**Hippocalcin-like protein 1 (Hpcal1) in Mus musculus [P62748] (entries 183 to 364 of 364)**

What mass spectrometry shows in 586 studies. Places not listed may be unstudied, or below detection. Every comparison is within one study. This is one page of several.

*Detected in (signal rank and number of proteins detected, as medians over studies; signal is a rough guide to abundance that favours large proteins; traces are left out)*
circle of Willis [#2000 of 4000 (1 study)]
embryo [#2300 of 5400 (2 studies, 1400 to 3200)]
mesangial cells [#1900 of 3500 (1 study)]
liver [#2400 of 5400 (59 studies, middle half 2100 to 2900)]
brown adipose tissue [#2400 of 5300 (6 studies, 1400 to 3000)]
heart [#2200 of 4700 (18 studies, middle half 1800 to 2500)]
skeletal muscle [#2200 of 4600 (5 studies, 1800 to 3700)]
somites [#2900 of 7500 (1 study)]
Hoxb8-FL cells [#1700 of 2600 (1 study)]
blood plasma [#1600 of 2400 (1 study)]
late 2-cell embryo [#2400 of 5200 (2 studies, 2100 to 2800)]
primary hepatocytes [#2400 of 4900 (2 studies, 1500 to 3200)]
late 1-cell embryo [#2500 of 5200 (2 studies, 1900 to 3100)]
kidney tubules [#2700 of 6100 (2 studies, 2200 to 3200)]
preMegE bone marrow progenitors [#2300 of 4200 (1 study)]
neural progenitor cells [#2400 of 4600 (2 studies, 1500 to 3300)]
embryonic cerebral cortex [#2800 of 6200 (2 studies, 2500 to 3000)]
head [#2700 of 5800 (1 study)]
anterior presomitic mesoderm [#3100 of 7500 (1 study)]
colon (Mus musculus with Citrobacter rodentium) [#2400 of 4700 (1 study)]
right atrium [#2600 of 5500 (1 study)]
LLC cells [#2600 of 5500 (1 study)]
GT1-7 cells [#2200 of 3700 (1 study)]
left atrium [#2600 of 5500 (1 study)]
neuroblastoma tumor [#3300 of 8200 (2 studies, 3100 to 3400)]
posterior presomitic mesoderm [#3100 of 7400 (1 study)]
MEF cells [#2600 of 5100 (1 study)]
right ventricle [#2600 of 4900 (3 studies, 1900 to 2600)]
leukemia stem cells [#2900 of 6100 (2 studies, 620 to 5100)]
blood myeloid cells [#2900 of 6000 (1 study)]
J774A.1 cells [#2800 of 5900 (1 study)]
cardiomyocytes [#2800 of 5800 (2 studies, 2500 to 3100)]
Ba/F3 cells [#2700 of 5300 (2 studies, 2400 to 3000)]
cortical thymic epithelial cells [#2000 of 2900 (1 study)]
BMA3.1A7 cells [#2800 of 5500 (1 study)]
B16 cells [#2800 of 5600 (1 study)]
heart left ventricle [#2600 of 4600 (2 studies, 2400 to 2800)]
small intestine epithelium [#2500 of 4200 (2 studies, 1800 to 3200)]
cortical GFP-negative cells [#2400 of 3900 (2 studies, 2000 to 2900)]
left ventricle [#2800 of 4900 (3 studies, 1900 to 3000)]
gastruloids [#2800 of 5000 (1 study)]
Neuro-2a cells [#2900 of 5200 (2 studies, 2300 to 3400)]
kidney medullary cells [#2600 of 4200 (1 study)]
forepaw [#2400 of 3500 (1 study)]
soleus muscle [#2700 of 4600 (4 studies, 1400 to 3100)]
pluripotent stem cells [#3400 of 7000 (1 study)]
preCFU-E bone marrow progenitors [#2800 of 4400 (1 study)]
embryonic stem cells [#3000 of 5200 (21 studies, middle half 2400 to 3400)]
lineage-negative bone marrow cells [#2700 of 4000 (1 study)]
spinal cord neural stem cells [#3100 of 5400 (1 study)]
fetal liver HSPCs [#2600 of 3800 (1 study)]
quadriceps muscle [#2900 of 4700 (2 studies, 2200 to 3700)]
mIMCD3 cells [#3400 of 5400 (1 study)]
B16-F10 cells [#4300 of 7400 (1 study)]
thoracic aorta [#4500 of 7900 (1 study)]
tenocytes [#4100 of 6200 (1 study)]
B cells [#5000 of 7500 (1 study)]
hippocampal graft (Homo sapiens with Mus musculus) [#5200 of 7600 (1 study)]

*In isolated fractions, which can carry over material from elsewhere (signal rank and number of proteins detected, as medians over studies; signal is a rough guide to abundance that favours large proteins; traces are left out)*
brain and spinal cord, myelin [#120 of 4400 (1 study)]
bone marrow neutrophils, neutrophil extracellular traps [#320 of 4600 (1 study)]
spinal cord, insoluble fraction [#300 of 3800 (1 study)]
cerebral cortex, synaptoneurosomes [#480 of 8600 (1 study)]
lung, nuclear extract [#520 of 7400 (1 study)]
lung, extracellular vesicles [#320 of 2600 (1 study)]
bone marrow neutrophils, neutrophil extracellular traps (Mus musculus with SFTS virus) [#420 of 4200 (1 study)]
C2C12 cells, cytoplasm [#570 of 6900 (1 study)]
brain, mitochondria [#340 of 2400 (1 study)]
dermal microvascular endothelial cells, extracellular vesicles [#440 of 3300 (1 study)]
striatum, synaptosomes [#700 of 7800 (1 study)]
inferior colliculus, synaptosome-enriched P2 fraction [#560 of 4700 (1 study)]
bone marrow, cytoplasm [#700 of 7300 (1 study)]
brain, synaptic vesicles [#490 of 3100 (1 study)]
small intestinal epithelial cells, cytosol [#650 of 4900 (1 study)]
brain microvessels, microvascular fragments [#910 of 9100 (1 study)]
cortical neuron neurites, neurites [#690 of 4500 (1 study)]
gonadal white adipocytes, culture medium [#930 of 6900 (1 study)]
kidney, nuclear extract [#980 of 7200 (1 study)]
bone marrow, membranes [#1100 of 8500 (1 study)]
lung, insoluble fraction [#530 of 2000 (1 study)]
retina photoreceptor segments, photoreceptor segments [#700 of 3000 (1 study)]
cortical neuron soma, soma [#990 of 5800 (1 study)]
lung, soluble fraction [#570 of 1900 (1 study)]
cerebellum, synaptic membranes [#790 of 3000 (1 study)]
brain, extracellular vesicles [#880 of 3700 (1 study)]
brain endothelial cells, extracellular vesicles [#1100 of 4900 (1 study)]
cerebral cortex, synaptosomes [#1500 of 8100 (1 study)]
T-cell blasts, T-cell immunological synaptosomes [#990 of 3300 (1 study)]
hippocampus, synaptosomes [#1300 of 5000 (3 studies, 700 to 1400)]
small intestinal epithelial cells, membranes [#1700 of 6400 (1 study)]
liver, cytoplasm [#1800 of 6600 (1 study)]
hippocampus, cytosol [#2000 of 7800 (1 study)]
cerebral cortex, cytosol [#2100 of 8200 (1 study)]
liver, nuclear extract [#1900 of 6500 (1 study)]

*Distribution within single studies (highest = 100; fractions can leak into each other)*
metaphase II oocytes 100, 2-cell embryo 88, 1-cell embryo 85, 4-cell embryo 76, down to blastocyst 24
glomerular endothelial cells 100, podocytes 16, mesangial cells 12
thymus 100, lung 48, spleen 40, kidney 15
BV-2 cells 100, cultured microglia 71, microglia 16
cerebellum 100, hippocampus 18, cerebral cortex 15
brain 100, kidney 32, liver 21
brain 100, lung 61, large intestine 37, stomach 28, down to skeletal muscle 7
dorsal spinal cord 100, sciatic nerve 59, dorsal root ganglion 48, paw skin 18
fractions of neural stem cells: cytosol 100, whole 61, nucleus 18
cerebellum 100, tectum 31, striatum 27, septum 25, down to frontal cortex 17
fractions of 4T1 cells: 2800 g pellet 100, large extracellular vesicles 76, small extracellular vesicles 27, blebbisomes 21, down to motile vesicles 9

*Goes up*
TLR9 ligand added vs none, in wild-type B cells stimulated with anti-IgM and anti-CD40 [splenic CD23+ B cells from mice, purified and stimulated in vitro]: 1.4× (n=4)
TLR9 ligand added vs none, in Rock1 knockout B cells stimulated with anti-IgM and anti-CD40 [splenic CD23+ B cells from mice, purified and stimulated in vitro]: 1.4× (n=4)
Compound 27 Elovl1 inhibitor (5 days) vs vehicle [cytoplasmic fraction of bone marrow cells from INR leukemic mice co-cultured with bone marrow endothelial cells]: 1.7× (n=3)
4 weeks vs 1 week of age [brain of C57BL/6J mice]: 1.7× (n=9)
CYLD-deficient vs wild-type, day 3 of reprogramming [mouse embryonic fibroblasts and early iPSC colonies during reprogramming with Yamanaka factors]: 2.5× (n=3)
day 3 vs day 0 of reprogramming, CYLD-deficient [mouse embryonic fibroblasts and early iPSC colonies during reprogramming with Yamanaka factors]: quantified only in KO day 3 (n=3)
PD0325901 only (CHIR99021 withdrawn) for 3 days vs 2iL [mouse E14Tg2a embryonic stem cells]: 1.5× (n=3)
epiblast-like cells (48 h differentiation) vs naive embryonic stem cells, both wild type [epiblast-like cells differentiated for 48 h from mouse J1 embryonic stem cells vs naive mouse J1 embryonic stem cells cultured in 2i/LIF]: 3.2× (n=3)
120 h vs 0 h [mouse embryonic stem cell-derived gastruloids]: 2× (n=3)
medium from Atg7 knockout adipocytes vs medium from wild type adipocytes, both on high-fat diet [medium conditioned for 24 h by gonadal white adipose tissue adipocytes from high-fat-diet-fed mice]: 1.5× (n=4)
unilateral ureteral obstruction vs sham operation [kidney of adult mice]: 1.7× (n=5)
K6W-Ub transgenic vs wild type, at postnatal day 1 [whole lenses of postnatal day 1 C57BL/6J mice]: 1.3× (n=3)
Slc6a6 (TauT) knockout vs wild type [Lin-negative leukemia stem cells sorted from spleens of leukemic mice]: 1.8× (n=5)
hepatocyte-specific Atg7 knockout vs control [cytoplasmic fraction of livers from 3-month-old C57BL/6 mice]: 2.8×
hepatocyte Atg7 knockout with p62 S351A vs control [cytoplasmic fraction of livers from 3-month-old C57BL/6 mice]: 1.9×
Neisseria OMVs (50 µg/mL, 24 h) vs PBS [mouse macrophages in culture]: 1.8× (n=3)
poly(I:C) (10 µg/ml, 24 h) vs untrained [macrophages differentiated in culture from mouse Hoxb8 progenitors with M-CSF]: 1.6× (n=4)
APP NL-G-F knock-in vs wild type, 12 months old [CD11b-positive microglia isolated from cerebrum of mice]: 1.5× (n=3)
valinomycin with oleic acid vs valinomycin alone [mouse NIH-3T3 fibroblasts]: quantified only in Valinomycin + oleic acid (n=3)
postnatal day 5 vs day 2 [oocytes isolated from mouse ovaries]: 1.9× (n=6)
postnatal day 15 vs day 10 [oocytes isolated from mouse ovaries]: 3.8× (n=6)
postnatal day 21 vs day 15 [oocytes isolated from mouse ovaries]: 1.8× (n=6)
beta-cell Atg7 knockout vs littermate control [islets of Langerhans from young adult mice]: 1.4× (n=3)
IFN-γ activation vs resting [phagosomes isolated from RAW264.7 mouse macrophages]: 2.1× (n=3)
Pkp2 conditional knockout vs control [right ventricle of mice]: 1.5× (n=5)
chronic hypoxia added to high-fat diet and L-NAME vs high-fat diet and L-NAME alone [right ventricle of adult mice]: 1.5× (n=5)
zygotene vs leptotene spermatocytes [sorted male germ cells from mouse testis]: 1.8× (n=3)
4 weeks vs 1 week of age [spleen of C57BL/6J mice]: 1.8× (n=10)
smooth muscle-specific LRP1 knockout vs wild type [superior mesenteric artery of 14-week-old mice]: 2.9× (n=4)
NHWD870 (4 mg/kg, 3 weeks) vs untreated [testis of six-week-old male C57 mice]: 1.4× (n=3)

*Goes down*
activated vs naive [primary B cells from mouse lymph nodes]: 1.9× (n=3)
anti-IgM (40 h) vs naive [B cells purified from lymph nodes of adult C57BL/6 mice]: 7.7× (n=3)
anti-IgM + anti-CD40 (40 h) vs naive [B cells purified from lymph nodes of adult C57BL/6 mice]: 3.2× (n=3)
blastocyst vs full-grown oocyte [blastocysts from C57BL/6J female x PWK/PhJ male mice, cultured in vitro from 8-cell embryos vs full-grown oocytes of C57BL/6J female mice]: 4.5× (n=2)
CD3/CD28 activation for 48 h vs non-stimulated, empty vector [primary CD4+ T cells from mice transduced with an empty vector]: 1.7× (n=4)
CD3/CD28 stimulation for 48 h vs not stimulated, Foxk1 knockout [CD8+ T cells from wild-type mice]: 2.8× (n=4)
Cstb knockout vs wild type [cerebellar synaptosomes of postnatal day 14 mice]: 2.2× (n=5)
wild-type C. rodentium-attached cells (6 dpi) vs uninfected [EpCAM+ colonic epithelial cells sorted from distal colon of C57BL/6 mice]: 2.7× (n=3)
CRM12 C. rodentium-attached cells (6 dpi) vs uninfected [EpCAM+ colonic epithelial cells sorted from distal colon of C57BL/6 mice]: 2.7× (n=3)
48 h of epiblast-like cell induction vs untreated [mouse embryonic stem cells (E14TG2a) differentiated towards epiblast-like cells]: 1.9× (n=4)
72 h of epiblast-like cell induction vs untreated [mouse embryonic stem cells (E14TG2a) differentiated towards epiblast-like cells]: 2× (n=4)
Becn1 knockout vs wild type, E16.5 [sorted Lin-Sca1+c-Kit+ hematopoietic stem and progenitor cells from E16.5 fetal liver of mice]: 12× (n=3)
72 h vs 0 h [mouse embryonic stem cell-derived gastruloids]: 1.5× (n=3)
transfected Kdo2-lipid A (1 ng/mL, 24 h) vs untreated [immortalized bone-marrow-derived macrophages from mice]: 1.6× (n=3)
p62 T352A knock-in vs p62 wild type, both with hepatocyte Atg7 knockout [cytoplasmic fraction of livers from 3-month-old C57BL/6 mice]: 2.2×
day 21 vs day 7 of osteogenic differentiation [matrix vesicles isolated from extracellular matrix of MC3T3-E1 mouse osteoblast cultures]: 1.6× (n=3)
Ndufs4 knockout vs non-targeting control [allograft tumors of mouse melanoma cells grown in C57BL/6 mice]: 2.6× (n=4)
4F mini-oocytes (day 21) vs in vivo fully grown oocytes [oocyte-like cells (mini-oocytes) induced in culture from mouse embryonic stem cells vs fully grown oocytes collected from ovaries of mice]: 16× (n=3)
24 h activation with anti-CD3/CD28 vs resting, young mice [naive CD4+ T cells purified from spleens of mice]: 1.7× (n=3)
Mettl9 knockout vs wild type [neural stem cells differentiated in culture from mouse E14 embryonic stem cells]: 1.6× (n=3)
24 h 2D culture of primary hepatocytes vs whole liver [primary hepatocytes isolated from liver of adult male C57BL/6NTac mice and 2D-cultured vs liver of adult male C57BL/6NTac mice]: 2.5× (n=8)

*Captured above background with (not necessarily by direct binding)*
FZD4-BioID pull-down vs GFP-BioID pull-down [streptavidin pull-downs of V5-FZD4-BioID from mouse bEnd.3 brain endothelial cells vs streptavidin pull-downs of GFP-BioID from mouse bEnd.3 brain endothelial cells]: 6.2× (n=2)

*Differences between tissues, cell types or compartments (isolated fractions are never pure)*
MoVes vs small EVs [extracellular vesicles from mouse 4T1 breast cancer cells]: 2.8× lower (n=3)
MoVes vs large EVs [extracellular vesicles from mouse 4T1 breast cancer cells]: 9.8× lower (n=3)
CD11b-high vs CD11b-low precursors, both from control mice [Mus musculus bone marrow monocytes]: 1.5× higher (n=4)
isolated brain endothelial cells vs full brain tissue [Mus musculus]: 2.5× lower (n=4)
cerebellum vs hippocampus, males [Mus musculus synaptic membranes]: 2.4× higher (n=4)
cerebellum vs frontal cortex [Mus musculus]: 4.9× higher (n=8)
dentate gyrus granule cells vs CA pyramidal cells [Mus musculus]: 2.9× higher (n=2)
dorsal spinal cord vs dorsal root ganglia [Mus musculus]: 2.1× higher (n=6)
BFP-positive vs reporter-negative cells [FACS-sorted cells from mouse embryonic stem cell-derived gastruloids]: 3.2× lower (n=3)
kidney vs brain [Mus musculus]: 3.2× lower (n=2)
kidney vs liver, ZT4 [Mus musculus nuclear extract]: 2.8× higher (n=3)
kidney vs liver, ZT7 [Mus musculus nuclear extract]: 1.9× higher (n=3)
liver vs brain [Mus musculus]: 4.9× lower (n=2)
lung vs kidney [Mus musculus]: 3× higher (n=3)
lung vs liver, ZT7 [Mus musculus nuclear extract]: 6.6× higher (n=3)
lung vs liver, ZT10 [Mus musculus nuclear extract]: 4.8× higher (n=3)
mesangial cells vs endothelial cells [Mus musculus]: 5.5× lower (n=5)
nucleus vs whole cell input [mouse neural stem cells]: 3.3× lower (n=4)
nucleus vs cytosol [mouse neural stem cells]: 5.5× lower (n=4)
podocytes vs endothelial cells [Mus musculus]: 5.6× lower (n=5)
outer nuclear layer vs photoreceptor segments, in control mice [Mus musculus]: 2.9× lower (n=6)
TIS vs parental cell lysate [Mus musculus T-cell blasts]: 2× higher (n=3)
exosomes vs parental cell lysate [Mus musculus T-cell blasts]: 2.1× higher (n=3)
tendon vs central muscle [soleus muscle of mice, dissected into parts]: 2.7× higher (n=4)
thymus vs spleen [Mus musculus]: 2.2× higher (n=3)

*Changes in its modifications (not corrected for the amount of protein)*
Y58 phosphotyrosine (P62748): Fgfr2 lacking exon 18 vs full-length Fgfr2 [mouse NMuMG mammary epithelial cells stably expressing the indicated construct]: 2× higher (n=3)